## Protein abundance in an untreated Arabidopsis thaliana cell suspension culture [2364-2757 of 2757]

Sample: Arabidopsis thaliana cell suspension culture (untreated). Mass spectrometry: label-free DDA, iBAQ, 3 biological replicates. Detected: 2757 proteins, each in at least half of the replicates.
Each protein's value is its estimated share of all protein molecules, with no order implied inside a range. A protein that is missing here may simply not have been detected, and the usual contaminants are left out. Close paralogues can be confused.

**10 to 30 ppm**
ADP-ribosylation factor GTPase-activating protein AGD3 (AGD3); Protein argonaute 5 (AGO5); Phosphoribulokinase, chloroplastic (At1g32060); S15/NS1, RNA-binding protein (AT1G80620.1); Transducin/WD40 repeat-like superfamily protein (At2g18900); DNA repair protein recA homolog 3, mitochondrial (At2g19490); P-loop containing nucleoside triphosphate hydrolases superfamily protein (At2g28600); catalytics (At2g35450); Phosphoenolpyruvate carboxylase family protein (AT2G43180); Alpha-mannosidase At3g26720 (At3g26720); RNA cytidine acetyltransferase 2 (At3g57940); Auxilin-related protein 2 (At4g12770/AUXI1); Ubiquitin-associated/translation elongation factor EF1B protein (At5g12120); Chaperone protein dnaJ 15 (ATJ15); Protein CASP (CASP); ISWI chromatin-remodeling complex ATPase CHR17 (CHR17/CHR11); Protein CROWDED NUCLEI 4 (CRWN4/BCAT5); Phragmoplastin DRP1C (DRP1C); Eukaryotic translation initiation factor 4B2 (EIF4B2); Alpha-1,3-mannosyl-glycoprotein 2-beta-N-acetylglucosaminyltransferase (GNTI).
Dehydrin HIRD11 (HIRD11); Translation initiation factor IF3-1, mitochondrial (IF3-1); Probable inositol 3-phosphate synthase isozyme 3 (IPS3/IPS1/IPS2); K(+) efflux antiporter 2, chloroplastic (KEA2/KEA1); LysM domain-containing GPI-anchored protein 2 (LYM2); Nuclear pore complex protein NUP50B (NUP50B); OVARIAN TUMOR DOMAIN-containing deubiquitinating enzyme 1 (OTU1); Phragmoplastin interacting protein 1 (PHIP1); Malate dehydrogenase 2, peroxisomal (PMDH2); Phosphatidylinositol 3,4,5-trisphosphate 3-phosphatase and protein-tyrosine-phosphatase PTEN2A (PTEN2A); Ribulose bisphosphate carboxylase small subunit 1A, chloroplastic (RBCS-1A); Small ribosomal subunit protein bS1c (RPS1); SCY1-like protein 2 B (SCYL2B/SCYL2A); Protein STRICTOSIDINE SYNTHASE-LIKE 3 (SSL3); Ubiquitin-conjugating enzyme E2 27 (UBC27); Regulator of nonsense transcripts 1 homolog (UPF1); Varicose-related protein (VCR).

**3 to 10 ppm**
Peroxisomal OPC-8:0-CoA ligase 1 (4CLL5); Protein ABC transporter 1, mitochondrial (ABC1); ABC transporter B family member 1 (ABCB1); ABC transporter B family member 28 (ABCB28); Acetyl-CoA carboxylase 2 (ACC2); ACT domain-containing protein ACR12 (ACR12); Glucose-1-phosphate adenylyltransferase large subunit 1, chloroplastic (ADG2); Alpha-galactosidase 1 (AGAL1); Protein argonaute 1 (AGO1); Protein argonaute 2 (AGO2); Actin-interacting protein 1-2 (AIP1-2); Bifunctional aspartokinase/homoserine dehydrogenase 2, chloroplastic (AKHSDH2); Phospholipid-transporting ATPase 2 (ALA2); Glucose-1-phosphate adenylyltransferase large subunit 2, chloroplastic (APL2); 5'-adenylylsulfate reductase 2, chloroplastic (APR2/APR1); Pumilio homolog 3 (APUM3/APUM1/APUM2); Protein ACCUMULATION AND REPLICATION OF CHLOROPLASTS 6, chloroplastic (ARC6); AT-rich interactive domain-containing protein 3 (ARID3); Anthranilate synthase alpha subunit 2, chloroplastic (ASA2); Pentatricopeptide repeat-containing protein At1g02150 (At1g02150); Basic-leucine zipper (bZIP) transcription factor family protein (At1g06070); Zinc finger CCCH domain-containing protein 4 (At1g07360/At2g29580); Protein of unknown function, DUF538 (At1g09310); RNA cytidine acetyltransferase 1 (At1g10490); RNI-like superfamily protein (At1g10510); FUNCTIONS IN: molecular_function unknown (At1g20970); Calcium-binding EF hand family protein (AT1G21630); Chaperone DnaJ-domain superfamily protein (At1g21660).
GYF domain-containing protein (AT1G24300); Tyrosine--tRNA ligase 2, cytoplasmic (At1g28350); Apoptosis inhibitory protein 5 (API5) (At1g29030); Probable methyltransferase PMT24 (At1g29470); SIT4 phosphatase-associated family protein (AT1G30470); unknown protein (At1g36320); RNA-binding KH domain-containing protein (At1g51580); UPF0603 protein At1g54780, chloroplastic (At1g54780); RNA polymerase I subunit 43 (At1g60620); Nucleolar protein (At1g63810); FUNCTIONS IN: molecular_function unknown (At1g65020); anthranilate phosphoribosyltransferase, putative (AT1G70570); Rieske (2Fe-2S) domain-containing protein (At1g71500); EP1-like glycoprotein 2 (At1g78830/At1g78820); mucin-related (At2g02880); SH3 domain-containing protein (AT2G07360); HAD-superfamily hydrolase, subfamily IG, 5-nucleotidase (At2g23890); FUNCTIONS IN: molecular_function unknown (At2g32240); FUNCTIONS IN: molecular_function unknown (AT2G40070); C-CAP/cofactor C-like domain-containing protein (AT2G42230); unknown protein (AT2G43945); Domain of unknown function (DUF3598) (At2g44760); Probable pre-mRNA-splicing factor ATP-dependent RNA helicase DEAH3 (At2g47250); Small ribosomal subunit protein mS80 (rPPR6) (At3g02650); Uncharacterized protein At3g06530 (At3g06530); DnaJ domain (AT3G11450.1); Kinase-related protein of unknown function (DUF1296) (AT3G13990); Pentatricopeptide repeat-containing protein At3g15590, mitochondrial (At3g15590).
Cell differentiation, Rcd1-like protein (At3g20800); Protein kinase superfamily protein with octicosapeptide/Phox/Bem1p domain (At3g46920); LOCATED IN: thylakoid, chloroplast thylakoid membrane, chloroplast, chloroplast envelope (At3g47070); Probable Ufm1-specific protease (At3g48380); Metal-dependent protein hydrolase (At3g49320); Transducin/WD40 repeat-like superfamily protein (AT3G50590.1); Protein of unknown function (DUF3353) (At3g51140); glycoside hydrolase family 2 protein (AT3G54440); Membrane fusion protein Use1 (At3g55600); Sedoheptulose-1,7-bisphosphatase, chloroplastic (At3g55800); tRNA (guanine(37)-N(1))-methyltransferase 1 (At3g56120); Glycosyl hydrolase superfamily protein (At4g01040); transducin family protein / WD-40 repeat family protein (At4g04940); FUNCTIONS IN: molecular_function unknown (At4g08310); RNA-binding (RRM/RBD/RNP motifs) family protein (AT4G09040); Protein of unknown function (DUF544) (At4g11860); Probable methyltransferase PMT3 (At4g14360); pleckstrin homology (PH) domain-containing protein (AT4G17140.1); Probable pre-mRNA-splicing factor ATP-dependent RNA helicase DEAH9 (At4g18465); Actin-like ATPase superfamily protein (AT4G22720.2); Protein of unknown function (DUF1682) (At4g24330); FtsJ-like methyltransferase family protein (At4g25730); signal recognition particle receptor alpha subunit family protein (At4g30600); Coatomer subunit beta-2 (At4g31490); Molecular chaperone Hsp40/DnaJ family protein (AT4G39960.1); Nuclear transport factor 2 (NTF2) family protein (AT5G04830); RNA-binding KH domain-containing protein (At5g08420); transducin family protein / WD-40 repeat family protein (At5g11240).
Pentatricopeptide repeat-containing protein At5g12100, mitochondrial (At5g12100); unknown protein (At5g13310); SWI/SNF complex component SNF12 homolog (At5g14170); Regulator of chromosome condensation (RCC1) family protein (AT5G16040); HEAT repeat-containing protein (At5g16210); Tetratricopeptide repeat (TPR)-like superfamily protein (AT5G16280.1); ATP-dependent (S)-NAD(P)H-hydrate dehydratase (At5g19150); Protein of unknown function, DUF538 (At5g19860); Probable RNA 3'-terminal phosphate cyclase-like protein (At5g22100); unknown protein (At5g22120); Leucine-rich repeat (LRR) family protein (At5g23400); LOCATED IN: mitochondrion, chloroplast thylakoid membrane, chloroplast, plastid, chloroplast envelope (At5g23890); Protein of unknown function (DUF3411) (At5g24690); Sas10/Utp3/C1D family (At5g25080); Putative RNA polymerase II subunit B1 CTD phosphatase RPAP2 homolog (At5g26760); Tetratricopeptide repeat (TPR)-like superfamily protein (At5g28740); tryptophan synthase beta type 2 (AT5G38530.1); acclimation of photosynthesis to environment (AT5G38660); TLD-domain containing nucleolar protein (At5g39590); RabGAP/TBC domain-containing protein (AT5G52580); Transducin/WD40 repeat-like superfamily protein (At5g63010); FUNCTIONS IN: molecular_function unknown (At5g64090); FUNCTIONS IN: molecular_function unknown (At5g65950); NADPH--cytochrome P450 reductase 1 (ATR1); AUGMIN subunit 3 (AUG3); AUGMIN subunit 4 (AUG4); Serine/threonine protein phosphatase 2A regulatory subunit B''alpha (B''ALPHA); BAG family molecular chaperone regulator 8, chloroplastic (BAG1).
Beta-amylase 1, chloroplastic (BAM1); Beta-amylase 3, chloroplastic (BAM3); Beta carbonic anhydrase 5, chloroplastic (BCA5); Beta-glucosidase 15 (BGLU15); Ribosome biogenesis protein BOP1 homolog (BOP1); Serine/threonine-protein kinase BSK1 (BSK1); Adenine nucleotide transporter BT1, chloroplastic/mitochondrial (BT1); Probable beta-D-xylosidase 6 (BXL6); Acetyl-coenzyme A carboxylase carboxyl transferase subunit alpha, chloroplastic (CAC3); Callose synthase 3 (CALS3); CBBY-like protein (CBBY); Casein kinase II subunit alpha-1 (CKA1); Casein kinase II subunit alpha-2 (CKA2); CLIP-associated protein (CLASP); ATP-dependent Clp protease proteolytic subunit-related protein 3, chloroplastic (CLPR3); CLP protease regulatory subunit CLPX1, mitochondrial (CLPX1); Conserved oligomeric Golgi complex subunit 2 (COG2); Conserved oligomeric Golgi complex subunit 5 (COG5); Calcium-dependent protein kinase 8 (CPK8/CPK7/CPK32/…); Cryptochrome-2 (CRY2); Protein CELLULOSE SYNTHASE INTERACTIVE 1 (CSI1); Amine oxidase [copper-containing] zeta, peroxisomal (CuAOzeta); Protein CURVATURE THYLAKOID 1C, chloroplastic (CURT1C); DNA damage-binding protein 1a (DDB1A); Protease Do-like 2, chloroplastic (DEGP2); DEK domain-containing chromatin-associated protein 2 (DEK2); Protein DUF642 L-GALACTONO-1,4-LACTONE-RESPONSIVE GENE 1 (DGR1); 4-hydroxy-tetrahydrodipicolinate synthase 1, chloroplastic (DHDPS1).
4-alpha-glucanotransferase DPE1, chloroplastic/amyloplastic (DPE1); 1-deoxy-D-xylulose 5-phosphate reductoisomerase, chloroplastic (DXR); Pyruvate dehydrogenase E1 component subunit beta-3, chloroplastic (E1-BETA-2/PDH-E1 BETA); Calcium-transporting ATPase 2, endoplasmic reticulum-type (ECA2); Calcium-transporting ATPase 3, endoplasmic reticulum-type (ECA3); Glycine--tRNA ligase, chloroplastic/mitochondrial 2 (EDD1); EH domain-containing protein 1 (EHD1); EH domain-containing protein 2 (EHD2); Eukaryotic translation initiation factor 4B3 (EIF4B3); Threonine--tRNA ligase, chloroplastic/mitochondrial 2 (EMB2761); Eukaryotic peptide chain release factor subunit 1-1 (ERF1-1); Protein ESSENTIAL FOR POTEXVIRUS ACCUMULATION 1 (EXA1); Exocyst complex component EXO70A1 (EXO70A1); Fatty acid amide hydrolase (FAAH); Fructose-bisphosphate aldolase 5, cytosolic (FBA5); Dehydrogenase/reductase SDR family member FEY (FEY); Fasciclin-like arabinogalactan protein 1 (FLA1); Fructokinase-like 2, chloroplastic (FLN2); Flotillin-like protein 1 (FLOT1/FLOT2); ATP-dependent zinc metalloprotease FTSH 9, chloroplastic (FTSH9/FTSH7); Cell division protein FtsZ homolog 2-2, chloroplastic (FTSZ2-2); Glutamyl-tRNA(Gln) amidotransferase subunit B, chloroplastic/mitochondrial (GATB); Gamma-tubulin complex component 3 (GCP3); GBF-interacting protein 1 (GIP1); D-glycerate 3-kinase, chloroplastic (GLYK); Glycine-rich domain-containing protein 1 (GRDP1); Protein GRIP (GRIP); Glutathione S-transferase F2 (GSTF2/GSTF3).
Heat shock 70 kDa protein 16 (HSP70-16); Protein INVOLVED IN DE NOVO 2 (IDN2); Indole glucosinolate O-methyltransferase 4 (IGMT4); Iron-sulfur protein required for NADH dehydrogenase, mitochondrial (INDH); Protein IQ-DOMAIN 32 (IQD32); Probable LRR receptor-like serine/threonine-protein kinase IRK (IRK); Protein KAKU4 (KAKU4); Protein phosphatase 2C 70 (KAPP); 3-oxoacyl-[acyl-carrier-protein] synthase II, chloroplastic (KAS2); 2-dehydro-3-deoxyphosphooctonate aldolase 2 (KDSA2); Kinesin-like protein KIN-13A (KIN13A); Kinesin-like protein KIN-14A (KIN14A); Protein KINESIN LIGHT CHAIN-RELATED 3 (KLCR3); La-related protein 6B (LARP6B); Lysine-specific histone demethylase 1 homolog 1 (LDL1); Chlorophyll a-b binding protein CP29.2, chloroplastic (LHCB4.2); U4/U6 small nuclear ribonucleoprotein PRP4-like protein (LIS); Lysophospholipid acyltransferase LPEAT1 (LPEAT1); Midasin (MDN1); Elongation factor G-1, mitochondrial (MEFG1); Mitochondrial Rho GTPase 2 (MIRO2); Histone-binding protein MSI1 (MSI1); Small ribosomal subunit protein mS77 (rPPR2) (NFD5); Cysteine desulfurase 1, chloroplastic (NFS2); Nucleolar complex-associated protein 3 (NOC3); DNA-directed RNA polymerase I subunit 2 (NRPA2); DNA-directed RNA polymerase II subunit RPB1 (NRPB1); Nuclear pore complex protein NUP160 (NUP160).
Nuclear pore complex protein NUP205 (NUP205); Nuclear pore complex protein NUP88 (NUP88); Outer envelope pore protein 16-1, chloroplastic (OEP161); O-fucosyltransferase 1 (OFUT1); Flavone 3'-O-methyltransferase 1 (OMT1); Glutamate--tRNA ligase, chloroplastic/mitochondrial (OVA3); Lysine--tRNA ligase, chloroplastic/mitochondrial (OVA5); Delta-1-pyrroline-5-carboxylate synthase B (P5CSB); Proteasome activator subunit 4 (PA200); Phenylalanine ammonia-lyase 1 (PAL1); Pantothenate kinase 2 (PANK2); Protein PAT1 homolog (PAT1); PYK10-binding protein 1 (PBP1); Probable manganese-transporting ATPase PDR2 (PDR2); Sister chromatid cohesion protein PDS5 homolog A (PDS5A); Peroxidase 32 (PER32); Peroxidase 57 (PER57); Cytochrome b6-f complex iron-sulfur subunit, chloroplastic (petC); ATP-dependent 6-phosphofructokinase 7 (PFK7/PFK3); D-3-phosphoglycerate dehydrogenase 2, chloroplastic (PGDH2); Phosphoglucomutase, chloroplastic (PGMP); Aquaporin PIP1-2 (PIP1-2); Phospholipase D beta 1 (PLDBETA1/PLDBETA2); Polyribonucleotide nucleotidyltransferase 1, chloroplastic (PNP1); DNA polymerase alpha catalytic subunit (POLA); Protochlorophyllide reductase C, chloroplastic (PORC); PsbP domain-containing protein 1, chloroplastic (PPD1); Peroxiredoxin Q, chloroplastic (PRXQ).
Oxygen-evolving enhancer protein 1-1, chloroplastic (PSBO1); Exportin-T (PSD); Mitochondrial uncoupling protein 5 (PUMP5); Quinolinate synthase, chloroplastic (QS); Ras-related protein RABA1g (RABA1G/RABA1F); Rubisco accumulation factor 1.2, chloroplastic (RAF1.2); Retinoblastoma-related protein 1 (RBR1); Cysteine proteinase RD21A (RD21A); Protein RDM16 (RDM16); Replication factor C subunit 4 (RFC4); DEAD-box ATP-dependent RNA helicase 12 (RH12); DEAD-box ATP-dependent RNA helicase 13 (RH13); DEAD-box ATP-dependent RNA helicase 20 (RH20); DEAD-box ATP-dependent RNA helicase 22 (RH22); DEAD-box ATP-dependent RNA helicase 39 (RH39); DEAD-box ATP-dependent RNA helicase 51 (RH51); DEAD-box ATP-dependent RNA helicase 7 (RH7); Protein ROOT HAIR DEFECTIVE 3 (RHD3); Probable inactive receptor kinase RLK902 (RLK902); Ribonuclease J (RNJ); Ribonucleoside-diphosphate reductase large subunit (RNR1); Replication protein A 32 kDa subunit A (RPA2A); Probable ribose-5-phosphate isomerase 3, chloroplastic (RPI3); Large ribosomal subunit protein uL11c (RPL11); Large ribosomal subunit protein bL27c (RPL27); Small ribosomal subunit protein uS4c (rps4); Small ribosomal subunit protein uS9c (RPS9); Coiled-coil domain-containing protein SCD2 (SCD2).
Glycerol-3-phosphate dehydrogenase SDP6, mitochondrial (SDP6); Protein transport protein SEC23 A (SEC23A); Exocyst complex component SEC3B (SEC3B/SEC3A); protein SLOW GREEN 1, chloroplastic (SG1); Protein SUPPRESSOR OF GENE SILENCING 3 (SGS3); Serine hydroxymethyltransferase 1, mitochondrial (SHM1); F-box protein SKIP16 (SKIP16); Structural maintenance of chromosomes protein 1 (SMC1); Structural maintenance of chromosomes protein 2-1 (SMC2-1/SMC2-2); Sorting nexin 1 (SNX1); Spermine synthase (SPMS); Stromal processing peptidase, chloroplastic (SPP); Probable sucrose-phosphatase 2 (SPP2); Solanesyl diphosphate synthase 3, chloroplastic/mitochondrial (SPS3); S-alkyl-thiohydroximate lyase SUR1 (SUR1); Probable inactive histone-lysine N-methyltransferase SUVR2 (SUVR2); Thylakoid lumenal 17.4 kDa protein, chloroplastic (TL17); Protein TONNEAU 1b (TON1B); Serine/threonine-protein phosphatase PP1 isozyme 4 (TOPP4); Microtubule-associated protein TORTIFOLIA1 (TOR1); Protein TORMOZ EMBRYO DEFECTIVE (TOZ); Protein TOPLESS (TPL); Protein TPLATE (TPLATE); Trafficking protein particle complex II-specific subunit 120 homolog (TRS120); Threonine synthase 2, chloroplastic (TS2); Inactive TPR repeat-containing thioredoxin TTL3 (TTL3); Ubiquitin C-terminal hydrolase 12 (UBP12); Oligouridylate-binding protein 1C (UBP1C).
Ubiquitin carboxyl-terminal hydrolase 24 (UBP24); Uridine/cytidine kinase UKL1, chloroplastic (UKL2); E3 ubiquitin-protein ligase UPL2 (UPL2); E3 ubiquitin-protein ligase UPL3 (UPL3); UDP-glucuronic acid decarboxylase 1 (UXS1); 3-oxo-Delta(4,5)-steroid 5-beta-reductase (VEP1); Protein RTF1 homolog (VIP5); Protein CTR9 homolog (VIP6); Membrane-associated protein VIPP1, chloroplastic (VIPP1); Villin-3 (VLN3); Vacuolar protein-sorting-associated protein 11 homolog (VPS11); Vacuolar sorting protein 18 (VPS18); Vacuolar protein sorting-associated protein 26A (VPS26A); Vacuolar protein sorting-associated protein 51 homolog (VPS51); Vacuolar protein sorting-associated protein 52 A (VPS52); Vacuolar protein sorting-associated protein 54, chloroplastic (VPS54); Protein EXPORTIN 1B (XPO1B).

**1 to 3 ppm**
ABC transporter D family member 1 (ABCD1); Acetyl-CoA carboxylase 1 (ACC1); DNA-(apurinic or apyrimidinic site) endonuclease (APE1L); ATPase family AAA domain-containing protein At1g05910 (At1g05910); triacylglycerol lipase-like 1 (AT1G45201.2); P-loop containing nucleoside triphosphate hydrolases superfamily protein (AT2G34560); tolB protein-related (At4g01870); NAD(P)-binding Rossmann-fold superfamily protein (At4g09750); DNA topoisomerase, type IA, core (At4g31210); ATP synthase gamma chain 1, chloroplastic (ATPC1); Auxin transport protein BIG (BIG); Brefeldin A-inhibited guanine nucleotide-exchange protein 2 (BIG2); Serine/threonine-protein phosphatase BSL1 (BSL1); Calmodulin-interacting protein 111 (CIP111); Allene oxide synthase, chloroplastic (CYP74A); DDB1- and CUL4-associated factor homolog 1 (DCAF1); Ferritin-1, chloroplastic (FER1); ATP-dependent zinc metalloprotease FTSH 10, mitochondrial (FTSH10); ATP-dependent zinc metalloprotease FTSH 12, chloroplastic (FTSH12); Glutamine synthetase, chloroplastic/mitochondrial (GLN2); Hypersensitive-induced response protein 4 (HIR4); Protein ILITYHIA (ILA); Jacalin-related lectin 34 (JAL34); 3-ketoacyl-CoA thiolase 5, peroxisomal (KAT5); Kinesin-like protein KIN-14J (KIN14J).
GTPase LSG1-1 (LSG1-1/LSG1-2); Non-specific lipid-transfer protein 2 (LTP2); MDIS1-interacting receptor like kinase 2 (MIK2); MLO-like protein 8 (MLO8/MLO7/MLO10); Zinc finger CCCH domain-containing protein 19 (NERD); DNA-directed RNA polymerase I subunit 1 (NRPA1); Thiohydroximate-O-sulfate sulfur/sulfate-lyase (nitrile-forming) NSP1 (NSP1); 12-oxophytodienoate reductase 1 (OPR1); Protein unc-13 homolog (PATROL1); Peroxidase 34 (PER34); Phospholipase D alpha 2 (PLDALPHA2); PsbP domain-containing protein 6, chloroplastic (PPD6); Pre-mRNA-processing protein 40A (PRP40A); Protein PLASTID TRANSCRIPTIONALLY ACTIVE 16, chloroplastic (PTAC16); Regulatory-associated protein of TOR 1 (RAPTOR1); Protein REPRESSOR OF SILENCING 3 (ROS3); Large ribosomal subunit protein uL5c (RPL5); DNA-directed RNA polymerase subunit alpha (rpoA); 1,4-alpha-glucan-branching enzyme 2-2, chloroplastic/amyloplastic (SBE2.2); Subtilisin-like protease SBT1.4 (SBT1.4); Structural maintenance of chromosomes protein 3 (SMC3); Guanine nucleotide exchange factor SPIKE 1 (SPK1); Protein TIC 55, chloroplastic (TIC55); Protein TIC 62, chloroplastic (TIC62); 5'-3' exoribonuclease 3 (XRN3).
Zeta-carotene desaturase, chloroplastic/chromoplastic (ZDS1).

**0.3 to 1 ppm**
P-loop containing nucleoside triphosphate hydrolases superfamily protein (AT1G50140); unknown protein (AT2G25730); 12S seed storage protein CRC (CRC); Signal recognition particle subunit SRP54, chloroplastic (FFC); Phosphoethanolamine N-methyltransferase 2 (NMT2); Protein REDUCED CHLOROPLAST COVERAGE 2 (REC2); DNA-directed RNA polymerase subunit beta'' (rpoC2); Selenium-binding protein 2 (SBP2); E3 ubiquitin-protein ligase UPL1 (UPL1).